## Mytilus galloprovincialis MGAL_10B003447 (Cellular nucleic acid-binding protein) [A0A8B6EM47]

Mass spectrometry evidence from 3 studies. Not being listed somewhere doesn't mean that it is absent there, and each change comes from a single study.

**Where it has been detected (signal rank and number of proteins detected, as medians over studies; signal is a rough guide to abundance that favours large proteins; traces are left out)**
gill | rank 370 of 3600 (1 study)
hemocytes | rank 430 of 1100 (1 study)
oocytes | rank 870 of 2700 (1 study)